Tgfbrap1 (Transforming growth factor-beta receptor-associated protein 1), Mus musculus

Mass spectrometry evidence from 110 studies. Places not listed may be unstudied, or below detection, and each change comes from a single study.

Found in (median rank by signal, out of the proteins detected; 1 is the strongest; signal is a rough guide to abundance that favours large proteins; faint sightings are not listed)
liver sinusoidal endothelial cells | no. 2000 of 6500 (1 study)
liver endothelial cells | no. 1700 of 4100 (1 study)
glomeruli | no. 2800 of 9700 (1 study)
thalamus | no. 2900 of 8800 (1 study)
striatum | no. 2800 of 7000 (2 studies, 2700 to 2800)
hippocampal neurons | no. 3300 of 7300 (2 studies, 2900 to 3700)
retina | no. 3400 of 6700 (2 studies, 2700 to 4000)
subcutaneous adipose tissue | no. 3900 of 8700 (1 study)
cortical neurons (Mus musculus with West Nile virus) | no. 2900 of 4800 (1 study)
microglia | no. 3500 of 7000 (5 studies, 3100 to 5500)
brain | no. 3400 of 6700 (16 studies, middle half 2800 to 4000)
midbrain | no. 3000 of 5100 (1 study)
primary neurons | no. 4000 of 9200 (1 study)
bone marrow-derived macrophages | no. 3600 of 7200 (2 studies, 3200 to 4000)
dorsal root ganglion | no. 4000 of 8800 (2 studies, 3200 to 4800)
prefrontal cortex | no. 3200 of 5500 (2 studies, 3000 to 3300)
kidney glomerulus | no. 4000 of 8800 (1 study)
adipose tissue | no. 3500 of 6500 (1 study)
visceral adipose tissue | no. 4000 of 8700 (1 study)
cerebral cortex | no. 3700 of 6900 (6 studies, 3100 to 4800)
brain endothelial cells | no. 3300 of 5500 (1 study)
hippocampus | no. 3400 of 5600 (12 studies, middle half 3000 to 4000)
podocytes | no. 3900 of 7400 (1 study)
forebrain | no. 3900 of 7600 (1 study)
spinal cord macrophages | no. 4200 of 8400 (1 study)
heart | no. 3600 of 6000 (1 study)
liver | no. 4100 of 7500 (12 studies, middle half 3700 to 4900)
cortical neurons | no. 3500 of 5400 (3 studies, 2600 to 3600)
cerebellum | no. 3800 of 6500 (2 studies, 3700 to 3900)
kidney | no. 3700 of 6000 (5 studies, 2900 to 4600)
spinal cord stem cell cultures | no. 3400 of 4900 (1 study)
hypothalamus | no. 4000 of 6300 (3 studies, 3900 to 4200)
astrocytes | no. 4100 of 6800 (2 studies, 3600 to 4600)
CD8+ T cells | no. 4400 of 7700 (1 study)
mini-oocytes | no. 3900 of 6000 (1 study)
IMG microglial cells | no. 4700 of 8300 (1 study)
cultured microglia | no. 4400 of 7000 (1 study)
brown adipose tissue | no. 4700 of 7900 (1 study)
thoracic aorta | no. 4800 of 7900 (1 study)
neural progenitor cells | no. 4300 of 6300 (1 study)
kidney tubules | no. 4500 of 6600 (1 study)
spleen | no. 4900 of 7800 (2 studies, 4300 to 5600)
B16-F10 cells | no. 4800 of 7400 (1 study)
BV-2 cells | no. 5100 of 8100 (1 study)
stomach | no. 4800 of 7100 (1 study)
lung | no. 5200 of 7900 (5 studies, 4200 to 5700)
spermatocytes | no. 4900 of 7000 (1 study)
pancreas | no. 5500 of 7900 (1 study)
embryonic fibroblasts | no. 6000 of 9000 (1 study)

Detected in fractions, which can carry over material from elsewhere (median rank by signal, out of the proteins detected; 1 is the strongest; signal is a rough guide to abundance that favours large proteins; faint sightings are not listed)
bone marrow, cytoplasm | no. 2000 of 7300 (1 study)

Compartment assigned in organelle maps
cytoplasm | liver

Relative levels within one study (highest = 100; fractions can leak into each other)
dorsal root ganglion 100, dorsal spinal cord 47, sciatic nerve 26, paw skin 25

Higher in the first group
membrane fraction of bone marrow cells from INR leukemic mice co-cultured with bone marrow endothelial cells | Compound 27 Elovl1 inhibitor (7 days) vs vehicle | 1.6-fold (n=3)
primary CD4+ T cells from mice transduced with a Foxk1 vector vs primary CD4+ T cells from mice transduced with an empty vector | FOXK1 overexpression vs empty vector, both activated with CD3/CD28 for 48 h | 1.6-fold (n=4)
mouse EPP2 pancreatic cancer cells with doxycycline-induced Cas9 | Ctu1 knockout vs control, both with 50 nM rapamycin | 1.5-fold (n=5)
mouse EPP2 pancreatic cancer cells with doxycycline-induced Cas9 | Elp3 knockout vs control, both with 50 nM rapamycin | 1.5-fold (n=5)
immortalized bone-marrow-derived macrophages from mice | extracellular Kdo2-lipid A (1 ng/mL, 24 h) vs untreated | 3.4-fold (n=3)
immortalized bone-marrow-derived macrophages from mice | transfected Kdo2-lipid A (1 ng/mL, 24 h) vs untreated | 4.4-fold (n=3)
immortalized bone-marrow-derived macrophages from mice | Pam3CSK4 priming then transfected Kdo2-lipid A vs untreated | 3.7-fold (n=3)
immortalized bone-marrow-derived macrophages from mice | Pam3CSK4 priming then transfected lipid IVa vs untreated | 3.7-fold (n=3)
livers of adult female mice after 24 h fasting | hepatocyte Tsc1 knockout vs wild type | 1.3-fold (n=4)
mouse MH22a hepatoma cells | tirapazamine-resistant subline (kept in 5 µM tirapazamine) vs parental line | 1.3-fold (n=3)

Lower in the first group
CD19+ B cells sorted from lymph nodes of adult C57BL/6 mice | LPS and IL-4 (24 h) vs naive | 3.5-fold (n=3)
B cells purified from lymph nodes of adult C57BL/6 mice | anti-CD40 + IL-4 (40 h) vs naive | 3.5-fold (n=3)
B cells purified from lymph nodes of adult C57BL/6 mice | anti-IgM (40 h) vs naive | 3.5-fold (n=3)
B cells purified from lymph nodes of adult C57BL/6 mice | anti-IgM + anti-CD40 (40 h) vs naive | 4-fold (n=3)
B cells purified from lymph nodes of adult C57BL/6 mice | anti-IgM + anti-CD40 + IL-4 (40 h) vs naive | 3.7-fold (n=3)
B cells purified from lymph nodes of adult C57BL/6 mice | anti-IgM + IL-4 (40 h) vs naive | 3.1-fold (n=3)
CD8+ T cells from wild-type mice | CD3/CD28 stimulation for 48 h vs not stimulated, Foxk1 knockout | 1.9-fold (n=4)
EpCAM+ colonic epithelial cells sorted from distal colon of C57BL/6 mice | wild-type C. rodentium-attached cells (6 dpi) vs uninfected | 1.6-fold (n=3)
EpCAM+ colonic epithelial cells sorted from distal colon of C57BL/6 mice | CRM12 C. rodentium-attached cells (6 dpi) vs uninfected | 1.5-fold (n=3)

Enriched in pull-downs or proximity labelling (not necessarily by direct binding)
anti-HA pull-downs from immortalized mouse embryonic fibroblasts | LysoTag lysosome IP vs mock IP, VPS35 D620N | quantified only in D620N lysosome IP (n=6)

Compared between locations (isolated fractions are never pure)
Mus musculus | isolated brain endothelial cells vs full brain tissue | 2-fold lower (n=4)
Mus musculus | cTECs vs mTECs | 1.6-fold higher (n=3)
Mus musculus | dorsal spinal cord vs dorsal root ganglia | 2.1-fold lower (n=6)
Mus musculus | kidney vs brain | 1.3-fold lower (n=2)

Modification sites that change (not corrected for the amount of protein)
S853 phosphorylation (Q3UR70): mouse 3T3-L1 adipocytes differentiated in culture | TNF vs untreated, both unstimulated | 4.1-fold lower (n=4)
S853 phosphorylation (Q3UR70): Erk1-knockout, Erk2-null mouse embryonic stem cells expressing analogue-sensitive Erk2 Q103A and inducible cRAF-ErT2 | 1-NM-PP1 vs DMSO pretreatment, both with 4OHT induction | 1.8-fold lower (n=3)
S853 phosphorylation (Q3UR70): liver of mice | long-acting glucagon analogue vs vehicle, chow diet | 2.6-fold lower (n=4)